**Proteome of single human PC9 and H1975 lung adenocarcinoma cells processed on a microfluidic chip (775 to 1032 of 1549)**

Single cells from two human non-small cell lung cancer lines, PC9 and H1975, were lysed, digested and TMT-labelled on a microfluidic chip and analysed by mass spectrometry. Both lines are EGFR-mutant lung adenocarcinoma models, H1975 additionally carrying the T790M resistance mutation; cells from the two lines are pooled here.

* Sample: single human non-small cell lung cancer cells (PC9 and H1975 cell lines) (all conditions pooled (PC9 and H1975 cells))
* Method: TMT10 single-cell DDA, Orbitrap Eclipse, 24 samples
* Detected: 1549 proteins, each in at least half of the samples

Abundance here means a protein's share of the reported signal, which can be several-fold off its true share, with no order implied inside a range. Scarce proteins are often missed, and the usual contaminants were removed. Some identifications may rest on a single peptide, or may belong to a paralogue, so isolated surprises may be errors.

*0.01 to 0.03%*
symbol	protein
ABHD14B	Putative protein-lysine deacylase ABHD14B
ABRACL	Costars family protein ABRACL
ACAA2	3-ketoacyl-CoA thiolase, mitochondrial
ACSL3	Fatty acid CoA ligase Acsl3
ACTL6A	Actin-like protein 6A
AK1	Adenylate kinase isoenzyme 1
AK2	Adenylate kinase 2, mitochondrial
ALDOC	Fructose-bisphosphate aldolase C
ANAPC7	Anaphase-promoting complex subunit 7
ANP32E	Acidic leucine-rich nuclear phosphoprotein 32 family member E
ANXA11	Annexin A11
APEH	Acylamino-acid-releasing enzyme
ARC	Activity-regulated cytoskeleton-associated protein
ARF6	ADP-ribosylation factor 6
ARG1	Arginase-1
ARL8A	ADP-ribosylation factor-like protein 8A
ARPC1B	Actin-related protein 2/3 complex subunit 1B
ASPH	Aspartyl/asparaginyl beta-hydroxylase
ATL3	Atlastin-3
ATP5F1C	ATP synthase F(1) complex subunit gamma, mitochondrial
ATP5MG	ATP synthase F(0) complex subunit g, mitochondrial
ATP5PB	ATP synthase peripheral stalk subunit b, mitochondrial
ATP6V1A	V-type proton ATPase catalytic subunit A
ATXN2L	Ataxin-2-like protein
B2M	Beta-2-microglobulin
BAG3	BAG family molecular chaperone regulator 3
BANF1	Barrier-to-autointegration factor
BCCIP	BRCA2 and CDKN1A-interacting protein
BLVRA	Biliverdin reductase A
BOLA2	BolA-like protein 2
BTF3	Transcription factor BTF3
CAD	Multifunctional protein CAD
CAPZB	F-actin-capping protein subunit beta
CARHSP1	Calcium-regulated heat-stable protein 1
CAT	Catalase
CDC5L	Cell division cycle 5-like protein
CEP83	Centrosomal protein of 83 kDa
CHCHD3	MICOS complex subunit MIC19
CIAPIN1	Anamorsin
CISD1	CDGSH iron-sulfur domain-containing protein 1
CLASRP	CLK4-associating serine/arginine rich protein
CLCN1	Chloride channel protein 1
CLINT1	Clathrin interactor 1
CMPK1	UMP-CMP kinase
CNP	2',3'-cyclic-nucleotide 3'-phosphodiesterase
CNPY2	Protein canopy homolog 2
COL4A2	Collagen alpha-2(IV) chain
COPZ1	Coatomer subunit zeta-1
COX6B1	Cytochrome c oxidase subunit 6B1
CRIP1	Cysteine-rich protein 1
CRIP2	Cysteine-rich protein 2
CSNK2B	Casein kinase II subunit beta
CTSV	Cathepsin L2
DAAM1	Disheveled-associated activator of morphogenesis 1
DAP	Death-associated protein 1
DBN1	Drebrin
DBNL	Drebrin-like protein
DDT	D-dopachrome decarboxylase
DDX19B	ATP-dependent RNA helicase DDX19B
DDX39B	Spliceosome RNA helicase DDX39B
DDX42	ATP-dependent RNA helicase DDX42
DECR1	2,4-dienoyl-CoA reductase [(3E)-enoyl-CoA-producing], mitochondrial
DENND5B	DENN domain-containing protein 5B
DENR	Density-regulated protein
DFFA	DNA fragmentation factor subunit alpha
DLAT	Dihydrolipoyllysine-residue acetyltransferase component of pyruvate dehydrogenase complex, mitochondrial
DNAJA2	DnaJ homolog subfamily A member 2
DNAJB11	DnaJ homolog subfamily B member 11
DNAJC8	DnaJ homolog subfamily C member 8
DNAJC9	DnaJ homolog subfamily C member 9
DYNLRB1	Dynein light chain roadblock-type 1
EEF1A2	Elongation factor 1-alpha 2
EIF1AY	Eukaryotic translation initiation factor 1A, Y-chromosomal
EIF2B1	Translation initiation factor eIF2B subunit alpha
EIF3E	Eukaryotic translation initiation factor 3 subunit E
EIF3M	Eukaryotic translation initiation factor 3 subunit M
EIF4A3	Eukaryotic initiation factor 4A-III
EIF4G2	Eukaryotic translation initiation factor 4 gamma 2
EPPK1	Epiplakin
ERLIN1	Erlin-1
ERO1A	ERO1-like protein alpha
FAU	Ubiquitin-like FUBI-ribosomal protein eS30 fusion protein
FLII	Protein flightless-1 homolog
FN1	Fibronectin
FUBP3	Far upstream element-binding protein 3
GDI1	Rab GDP dissociation inhibitor alpha
GFPT1	Glutamine--fructose-6-phosphate aminotransferase [isomerizing] 1
GM2A	Ganglioside GM2 activator
GMPS	GMP synthase [glutamine-hydrolyzing]
GNAI2	Guanine nucleotide-binding protein G(i) subunit alpha-2
GNG5B	Guanine nucleotide-binding protein G(I)/G(S)/G(O) subunit gamma-5B
GNPDA1	Glucosamine-6-phosphate deaminase 1
H1-0	Histone H1.0
H1-10	Histone H1.10
HDAC2	Histone deacetylase 2
HEBP1	Heme-binding protein 1
HIBADH	3-hydroxyisobutyrate dehydrogenase, mitochondrial
HMGB2	High mobility group protein B2
HNRNPA0	Heterogeneous nuclear ribonucleoprotein A0
HNRNPCL3	Heterogeneous nuclear ribonucleoprotein C-like 3
HPRT1	Hypoxanthine-guanine phosphoribosyltransferase
HSD17B12	Very-long-chain 3-oxoacyl-CoA reductase
HTATIP2	Protein HTATIP2
HYPK	Huntingtin-interacting protein K
IDH2	Isocitrate dehydrogenase [NADP], mitochondrial
IDH3G	Isocitrate dehydrogenase [NAD] subunit gamma, mitochondrial
ILKAP	Integrin-linked kinase-associated serine/threonine phosphatase 2C
IPO7	Importin-7
ISG15	Ubiquitin-like protein ISG15
ITPR2	Inositol 1,4,5-trisphosphate-gated calcium channel ITPR2
JPT1	Jupiter microtubule associated homolog 1
KPNA4	Importin subunit alpha-3
LAMP1	Lysosome-associated membrane glycoprotein 1
LBR	Delta(14)-sterol reductase LBR
LMAN2	Vesicular integral-membrane protein VIP36
LUC7L3	Luc7-like protein 3
MAGED2	Melanoma-associated antigen D2
MANF	Mesencephalic astrocyte-derived neurotrophic factor
MAP2K2	Dual specificity mitogen-activated protein kinase kinase 2
MBOAT7	Membrane-bound acylglycerophosphatidylinositol O-acyltransferase MBOAT7
MCM2	DNA replication licensing factor MCM2
MCM7	DNA replication licensing factor MCM7
MESD	LRP chaperone MESD
MGST3	Glutathione S-transferase 3, mitochondrial
MRPS23	Small ribosomal subunit protein mS23
MSH2	DNA mismatch repair protein Msh2
MTDH	Protein LYRIC
MYDGF	Myeloid-derived growth factor
MYO1B	Unconventional myosin-Ib
NAA50	N-alpha-acetyltransferase 50
NANS	N-acetylneuraminate-9-phosphate synthase
NAXE	NAD(P)H-hydrate epimerase
NCBP1	Nuclear cap-binding protein subunit 1
NCEH1	Neutral cholesterol ester hydrolase 1
NDUFA4	Cytochrome c oxidase subunit NDUFA4
NDUFA8	NADH dehydrogenase [ubiquinone] 1 alpha subcomplex subunit 8
NDUFAB1	Acyl carrier protein, mitochondrial
NDUFB11	NADH dehydrogenase [ubiquinone] 1 beta subcomplex subunit 11, mitochondrial
NEDD8	Ubiquitin-like protein NEDD8
NHERF1	Na(+)/H(+) exchange regulatory cofactor NHE-RF1
NPLOC4	Nuclear protein localization protein 4 homolog
NUDT5	ADP-sugar pyrophosphatase
NUMA1	Nuclear mitotic apparatus protein 1
OPA1	Dynamin-like GTPase OPA1, mitochondrial
PABPN1	Polyadenylate-binding protein 2
PAIP2	Polyadenylate-binding protein-interacting protein 2
PALLD	Palladin
PBK	Lymphokine-activated killer T-cell-originated protein kinase
PCNP	PEST proteolytic signal-containing nuclear protein
PDCD5	Programmed cell death protein 5
PDLIM5	PDZ and LIM domain protein 5
PDXK	Pyridoxal kinase
PFDN4	Prefoldin subunit 4
PFN2	Profilin-2
PGLS	6-phosphogluconolactonase
PHF5A	PHD finger-like domain-containing protein 5A
PIN1	Peptidyl-prolyl cis-trans isomerase NIMA-interacting 1
PLS1	Plastin-1
PPP1CB	Serine/threonine-protein phosphatase PP1-beta catalytic subunit
PPP2CA	Serine/threonine-protein phosphatase 2A catalytic subunit alpha isoform
PREP	Prolyl endopeptidase
PRKAR1A	cAMP-dependent protein kinase type I-alpha regulatory subunit
PRPF40A	Pre-mRNA-processing factor 40 homolog A
PSMB2	Proteasome subunit beta type-2
PSMB4	Proteasome subunit beta type-4
PSMB6	Proteasome subunit beta type-6
PSME2	Proteasome activator complex subunit 2
PTGES	Prostaglandin E synthase
PTPN1	Tyrosine-protein phosphatase non-receptor type 1
PURG	Purine-rich element-binding protein gamma
PYM1	Partner of Y14 and mago
RAB1B	Ras-related protein Rab-1B
RAB5C	Ras-related protein Rab-5C
RAD51	DNA repair protein RAD51 homolog 1
RBBP4	Histone-binding protein RBBP4
RBM25	RNA-binding protein 25
RCC1	Regulator of chromosome condensation
RDH11	Retinol dehydrogenase 11
REFSEQ:XP_092267	
RIN2	Ras and Rab interactor 2
RNH1	Ribonuclease inhibitor
RNPEP	Aminopeptidase B
RPL10	Large ribosomal subunit protein uL16
RPL32	Large ribosomal subunit protein eL32
RPL35	Large ribosomal subunit protein uL29
RPL36	Large ribosomal subunit protein eL36
RPS15	Small ribosomal subunit protein uS19
RPS26	Small ribosomal subunit protein eS26
RRM2	Ribonucleoside-diphosphate reductase subunit M2
RTN3	Reticulon-3
RTN4	Reticulon-4
RTRAF	RNA transcription, translation and transport factor protein
S100A16	Protein S100-A16
S100A8	Protein S100-A8
SARS1	Serine--tRNA ligase, cytoplasmic
SCRN1	Secernin-1
SDHA	Succinate dehydrogenase [ubiquinone] flavoprotein subunit, mitochondrial
SDHB	Succinate dehydrogenase [ubiquinone] iron-sulfur subunit, mitochondrial
SEC22B	Vesicle-trafficking protein SEC22b
SEPTIN10	Septin-10
SF1	Splicing factor 1
SH3BGRL	Adapter SH3BGRL
SH3GL1	Endophilin-A2
SH3GLB2	Endophilin-B2
SKP1	S-phase kinase-associated protein 1
SLC16A1	Monocarboxylate transporter 1
SLC25A13	Electrogenic aspartate/glutamate antiporter SLC25A13, mitochondrial
SLC25A24	Mitochondrial adenyl nucleotide antiporter SLC25A24
SLC39A11	Zinc transporter ZIP11
SLC7A5	Large neutral amino acids transporter small subunit 1
SMAP	Small acidic protein
SMC1A	Structural maintenance of chromosomes protein 1A
SMC4	Structural maintenance of chromosomes protein 4
SNRNP200	U5 small nuclear ribonucleoprotein 200 kDa helicase
SNRPA1	U2 small nuclear ribonucleoprotein A'
SNRPD3	Small nuclear ribonucleoprotein Sm D3
SPCS2	Signal peptidase complex subunit 2
SPTBN4	Spectrin beta chain, non-erythrocytic 4
SRM	Spermidine synthase
SRRT	Serrate RNA effector molecule homolog
SRSF5	Serine/arginine-rich splicing factor 5
SRSF7	Serine/arginine-rich splicing factor 7
SRSF9	Serine/arginine-rich splicing factor 9
SSR1	Translocon-associated protein subunit alpha
STAT1	Signal transducer and activator of transcription 1-alpha/beta
STOML2	Stomatin-like protein 2, mitochondrial
SUCLG1	Succinate--CoA ligase [ADP/GDP-forming] subunit alpha, mitochondrial
SUGT1	Protein SGT1 homolog
SUMO1P1	Small ubiquitin-related modifier 5
TAF15	TATA-binding protein-associated factor 2N
TAX1BP3	Tax1-binding protein 3
TECR	Very-long-chain enoyl-CoA reductase
TFAM	Transcription factor A, mitochondrial
TIMM9	Mitochondrial import inner membrane translocase subunit Tim9
TMA7B	Translation machinery-associated protein 7B
TMX1	Thioredoxin-related transmembrane protein 1
TNPO1	Transportin-1
TOP2B	DNA topoisomerase 2-beta
TPD52	Tumor protein D52
TRIR	Telomerase RNA component interacting RNase
TSR1	Pre-rRNA-processing protein TSR1 homolog
TTC1	Tetratricopeptide repeat protein 1
TUBB6	Tubulin beta-6 chain
TXNDC12	Thioredoxin domain-containing protein 12
TXNDC5	Thioredoxin domain-containing protein 5
UBA6	Ubiquitin-like modifier-activating enzyme 6
UBE2I	SUMO-conjugating enzyme UBC9
UBE2K	Ubiquitin-conjugating enzyme E2 K
UBE2L3	Ubiquitin-conjugating enzyme E2 L3
UBXN1	UBX domain-containing protein 1
UFM1	Ubiquitin-fold modifier 1
UNC45A	Protein unc-45 homolog A
USP7	Ubiquitin carboxyl-terminal hydrolase 7
VBP1	Prefoldin subunit 3
VDAC3	Non-selective voltage-gated ion channel VDAC3
VPS26A	Vacuolar protein sorting-associated protein 26A
YY1	Transcriptional repressor protein YY1
ZMPSTE24	CAAX prenyl protease 1 homolog